**Actin-related protein 2/3 complex subunit 5-like protein (Arpc5l) in Mus musculus [Q9D898] (entries 1 to 193 of 387)**

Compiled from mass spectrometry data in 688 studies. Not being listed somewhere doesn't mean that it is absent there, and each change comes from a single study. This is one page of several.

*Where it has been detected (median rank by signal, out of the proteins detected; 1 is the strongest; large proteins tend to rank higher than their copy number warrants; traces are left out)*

* kidney glomerulus | rank 420 of 8800 (1 study)
* mini-oocytes | rank 490 of 6000 (1 study)
* corpus callosum | rank 470 of 5100 (2 studies, 370 to 570)
* olfactory bulb | rank 400 of 3600 (3 studies, 400 to 640)
* hippocampal neurons | rank 640 of 7300 (2 studies, 480 to 800)
* frontal cortex | rank 500 of 4200 (3 studies, 320 to 630)
* marginal zone B cells | rank 550 of 4900 (1 study)
* striatum | rank 560 of 4900 (10 studies, middle half 450 to 680)
* splenic marginal zone B cells | rank 560 of 4900 (1 study)
* late 2-cell embryo | rank 570 of 5200 (2 studies, 370 to 780)
* intestinal crypts | rank 510 of 4100 (1 study)
* cerebral microvessels | rank 400 of 2300 (1 study)
* aortic root | rank 420 of 2400 (1 study)
* MII oocytes | rank 550 of 3800 (4 studies, 320 to 1200)
* hypothalamus | rank 570 of 3900 (9 studies, middle half 480 to 720)
* medial prefrontal cortex | rank 450 of 2400 (1 study)
* hippocampus | rank 590 of 4100 (48 studies, middle half 430 to 1100)
* spleen B cells | rank 720 of 5900 (2 studies, 600 to 830)
* intestine | rank 880 of 7800 (2 studies, 800 to 950)
* late 1-cell embryo | rank 730 of 5200 (2 studies, 370 to 1100)
* pancreatic epithelial cells | rank 750 of 5400 (1 study)
* thymus | rank 920 of 7800 (3 studies, 660 to 1900)
* glomeruli | rank 1000 of 9700 (1 study)
* brain | rank 730 of 4700 (42 studies, middle half 510 to 1000)
* motor cortex | rank 490 of 2100 (1 study)
* cecal submucosal edema | rank 500 of 2100 (1 study)
* cerebellum | rank 660 of 3600 (11 studies, middle half 450 to 1200)
* midbrain | rank 790 of 5100 (1 study)
* B cells | rank 870 of 6000 (3 studies, 560 to 1300)
* natural killer cells | rank 760 of 4600 (2 studies, 480 to 1000)
* bEnd.3 cells | rank 840 of 5300 (2 studies, 510 to 1200)
* cerebral cortex | rank 810 of 4800 (14 studies, middle half 520 to 1700)
* germinal vesicle oocytes | rank 750 of 3800 (2 studies, 520 to 990)
* nucleus accumbens | rank 520 of 1700 (4 studies, 300 to 840)
* neuroblastoma tumor | rank 1100 of 8200 (2 studies, 940 to 1300)
* stomach | rank 1100 of 7700 (3 studies, 1000 to 1600)
* mast cells | rank 1000 of 6600 (1 study)
* pancreatic islets | rank 980 of 5900 (5 studies, 810 to 1600)
* large intestine | rank 1100 of 7300 (1 study)
* primary hepatocytes | rank 920 of 4900 (2 studies, 450 to 1400)
* small cell lung cancer cells | rank 1000 of 5700 (1 study)
* C2C12 myotubes | rank 800 of 3700 (4 studies, 320 to 920)
* bone marrow inflammatory monocytes | rank 1100 of 6700 (1 study)
* hippocampal CA pyramidal cell layer | rank 810 of 3800 (1 study)
* activated B cells | rank 1200 of 7800 (2 studies, 900 to 1500)
* thalamus | rank 970 of 5200 (2 studies, 740 to 1200)
* γδT17 cells | rank 1100 of 6100 (1 study)
* BV-2 cells | rank 1100 of 6000 (5 studies, 930 to 1800)
* CD8+ T cells | rank 1100 of 6500 (14 studies, middle half 910 to 1400)
* Hepa 1-6 cells | rank 1100 of 6100 (2 studies, 670 to 1500)
* oocytes | rank 740 of 2800 (6 studies, 530 to 1600)
* metaphase II oocytes | rank 570 of 1600 (1 study)
* activated T cells | rank 670 of 2300 (1 study)
* prefrontal cortex | rank 1100 of 5600 (4 studies, 860 to 2200)
* full-grown oocytes | rank 820 of 3200 (2 studies, 660 to 980)
* cultured microglia | rank 1200 of 7000 (1 study)
* Purkinje cells | rank 750 of 2600 (1 study)
* BMA3.1A7 cells | rank 1100 of 5500 (1 study)
* hepatoma cells | rank 1400 of 8600 (1 study)
* gonadal white adipocytes | rank 1300 of 7600 (1 study)
* dentate gyrus granule cell layer | rank 910 of 3700 (1 study)
* spleen T cells | rank 860 of 3300 (1 study)
* splenic red pulp macrophages | rank 1200 of 6400 (1 study)
* bone marrow | rank 1000 of 4400 (4 studies, 900 to 1200)
* spleen | rank 1200 of 6300 (12 studies, middle half 790 to 1700)
* aorta | rank 900 of 3600 (5 studies, 500 to 1200)
* pancreatic cancer cells | rank 1300 of 7100 (1 study)
* forebrain | rank 1000 of 4700 (2 studies, 460 to 1600)
* right ventricle | rank 1100 of 4800 (4 studies, 680 to 1600)
* oocytes and preimplantation embryos | rank 780 of 2600 (1 study)
* brainstem | rank 1100 of 5000 (2 studies, 1000 to 1100)
* CD4+ T cells | rank 1200 of 6100 (9 studies, middle half 1100 to 2300)
* left ventricle | rank 1100 of 4700 (6 studies, 600 to 1500)
* pre-B cells | rank 860 of 3000 (2 studies, 470 to 1300)
* pluripotent stem cells | rank 1300 of 7000 (1 study)
* embryonic cerebral cortex | rank 1300 of 6200 (2 studies, 1200 to 1300)
* peritoneal macrophages | rank 1300 of 6800 (1 study)
* cultured hippocampal neurons | rank 1100 of 4400 (1 study)
* left atrium | rank 1200 of 5300 (2 studies, 770 to 1600)
* right atrium | rank 1200 of 5500 (2 studies, 700 to 1700)
* 2-cell embryo | rank 700 of 1800 (2 studies, 510 to 890)
* immortalized macrophages | rank 1100 of 4900 (1 study)
* Hoxb8-derived macrophages | rank 1200 of 5100 (2 studies, 800 to 1600)
* podocytes | rank 1200 of 5500 (2 studies, 870 to 1600)
* thoracic aorta | rank 1500 of 7900 (1 study)
* soleus muscle | rank 1100 of 4500 (6 studies, 640 to 1700)
* hematopoietic progenitor cells | rank 1400 of 6600 (1 study)
* 8-cell embryo | rank 830 of 2400 (3 studies, 740 to 860)
* J774A.1 cells | rank 1300 of 5900 (1 study)
* circle of Willis | rank 1100 of 4000 (1 study)
* morula | rank 990 of 3300 (3 studies, 680 to 1100)
* spinal cord neural stem cells | rank 1300 of 5400 (1 study)
* caudate putamen | rank 660 of 1500 (1 study)
* bone marrow pro/pre-B cells | rank 1100 of 4200 (1 study)
* cortex | rank 1000 of 3400 (4 studies, 430 to 1100)
* cardiac outflow tract | rank 1400 of 6200 (1 study)
* 4-cell embryo | rank 800 of 2000 (3 studies, 740 to 870)
* hepatocytes | rank 1300 of 5300 (4 studies, 280 to 4300)
* 1-cell embryo | rank 790 of 2000 (2 studies, 610 to 960)
* mIMCD-3 cells | rank 1300 of 5100 (2 studies, 450 to 2100)
* peripheral nerve | rank 980 of 2900 (1 study)
* spinal cord | rank 1000 of 3300 (5 studies, 710 to 1400)
* cardiomyocytes | rank 1100 of 3900 (2 studies, 1100 to 1200)
* lung | rank 1400 of 6300 (15 studies, middle half 1300 to 2100)
* spinal cord macrophages | rank 1700 of 8400 (1 study)
* 3T3-L1 adipocytes | rank 1000 of 3000 (1 study)
* glomerulus | rank 1300 of 5100 (4 studies, 83 to 1900)
* macrophages | rank 1400 of 5500 (2 studies, 1300 to 1500)
* gastrocnemius muscle | rank 1100 of 3800 (4 studies, 910 to 1300)
* blastocyst | rank 1200 of 4300 (4 studies, 1000 to 1800)
* saliva | rank 990 of 2700 (1 study)
* AML12 cells | rank 1400 of 5800 (2 studies, 1100 to 1800)
* splenic CD4+ T cells | rank 780 of 1700 (1 study)
* Renca cells | rank 590 of 920 (1 study)
* mesangial cells | rank 1200 of 3500 (1 study)
* RAW264.7 cells | rank 1400 of 5100 (4 studies, 910 to 1900)
* AML cells | rank 1500 of 5600 (1 study)
* Neuro-2a cells | rank 1600 of 6900 (3 studies, 1200 to 2700)
* lens fiber cells | rank 950 of 2300 (1 study)
* bone marrow-derived macrophages | rank 1600 of 6200 (8 studies, middle half 1100 to 2100)
* heart | rank 1300 of 3900 (29 studies, middle half 1100 to 1800)
* pancreas | rank 1800 of 7400 (2 studies, 1400 to 2100)
* superior mesenteric artery | rank 1000 of 2400 (1 study)
* ventral mesencephalon | rank 780 of 1500 (1 study)
* retina | rank 1400 of 4500 (10 studies, middle half 950 to 1600)
* T cells | rank 1500 of 5100 (4 studies, 370 to 2000)
* CGR8 cells | rank 1600 of 6000 (1 study)
* renal proximal tubule cells | rank 930 of 2000 (1 study)
* microglia | rank 1600 of 6000 (9 studies, middle half 1300 to 1900)
* MIN6 cells | rank 1600 of 5600 (2 studies, 1400 to 1700)
* embryo | rank 1500 of 5400 (2 studies, 1000 to 2000)
* small intestine | rank 1600 of 6000 (2 studies, 860 to 2400)
* mammary tumor cells | rank 1100 of 2800 (2 studies, 860 to 1300)
* blood progenitor cells | rank 1900 of 8300 (1 study)
* medial forebrain bundle | rank 800 of 1500 (1 study)
* cytotoxic T cells | rank 1700 of 6600 (5 studies, 1400 to 1900)
* gastric epithelial cells | rank 1400 of 4400 (1 study)
* dentate gyrus | rank 1300 of 3800 (2 studies, 1100 to 1500)
* subcutaneous white adipose tissue | rank 1700 of 6100 (3 studies, 1600 to 2000)
* liver | rank 1500 of 5100 (74 studies, middle half 1200 to 2000)
* kidney tubules | rank 1700 of 6100 (2 studies, 1600 to 1700)
* skeletal muscle | rank 1300 of 3800 (9 studies, middle half 1100 to 1700)
* tendon | rank 1300 of 3600 (1 study)
* cortical cultures | rank 1400 of 4200 (1 study)
* mixed forebrain culture | rank 1200 of 3300 (1 study)
* jejunum | rank 1600 of 5400 (3 studies, 1300 to 2300)
* femur | rank 1300 of 3700 (2 studies, 640 to 2000)
* kidney medullary cells | rank 1400 of 4200 (1 study)
* astrocytes | rank 1800 of 6800 (2 studies, 1100 to 2500)
* gonadal adipose tissue | rank 1800 of 6400 (1 study)
* Hoxb8 progenitor cells | rank 1500 of 4800 (1 study)
* neural stem cells | rank 1400 of 4000 (3 studies, 910 to 1600)
* immortalized bone marrow-derived macrophages | rank 1500 of 4400 (5 studies, 660 to 2400)
* lymph node T cells | rank 1800 of 7000 (1 study)
* liver-recruited macrophages | rank 1500 of 4600 (1 study)
* naive CD4+ T cells | rank 1200 of 3100 (1 study)
* sublingual gland | rank 1400 of 3900 (1 study)
* quadriceps muscle | rank 1300 of 3100 (3 studies, 940 to 1400)
* T-cell blasts | rank 1500 of 4100 (1 study)
* cortical neurons | rank 1700 of 5500 (7 studies, 420 to 2600)
* MEF cells | rank 1600 of 5100 (1 study)
* type II pneumocytes | rank 930 of 1600 (1 study)
* B16-F10 cells | rank 2000 of 7400 (1 study)
* kidney | rank 1700 of 5100 (23 studies, middle half 1300 to 1900)
* blood myeloid cells | rank 1800 of 6000 (1 study)
* forearm bone | rank 1900 of 6400 (1 study)
* lung adenocarcinoma cells | rank 1800 of 5500 (1 study)
* alveolar macrophages | rank 1500 of 4000 (1 study)
* embryo head | rank 2100 of 7400 (1 study)
* hippocampal slice culture | rank 1000 of 1800 (1 study)
* ventral tegmental area | rank 1400 of 3200 (1 study)
* adipose tissue | rank 2000 of 6500 (1 study)
* NIH-3T3 cells | rank 1700 of 4900 (5 studies, 1300 to 3200)
* skin fibroblasts | rank 1800 of 5400 (1 study)
* brown adipose tissue | rank 1700 of 4700 (7 studies, 1100 to 2700)
* cortico-hippocampal neurons | rank 1500 of 3800 (1 study)
* hippocampal graft (Homo sapiens with Mus musculus) | rank 2100 of 7600 (1 study)
* calvarial osteoblasts | rank 1700 of 4800 (1 study)
* aortic arch | rank 1100 of 1900 (2 studies, 860 to 1300)
* lens | rank 1400 of 3100 (2 studies, 1100 to 1600)
* peritoneal exudate cells | rank 1700 of 4700 (1 study)
* cochlea | rank 890 of 1300 (1 study)
* cortical cultures (Mus musculus with Human alphaherpesvirus 1) | rank 1600 of 4100 (1 study)
* Ba/F3 cells | rank 1800 of 4900 (3 studies, 1500 to 2000)
* embryonic fibroblasts | rank 2000 of 6400 (23 studies, middle half 1500 to 2900)
* Pfa1 embryonic fibroblasts | rank 1100 of 1900 (1 study)
* Th17 cells | rank 1700 of 4600 (2 studies, 1600 to 1900)
* small intestine epithelium | rank 1700 of 4200 (2 studies, 1600 to 1700)
* heart left ventricle | rank 1700 of 4200 (5 studies, 1300 to 3000)
* LM3 cells | rank 1900 of 5800 (1 study)
* colon | rank 1600 of 3900 (9 studies, middle half 1200 to 2000)
* epididymal white adipose tissue | rank 1900 of 5500 (4 studies, 1600 to 2400)
* B16 cells | rank 1900 of 5600 (1 study)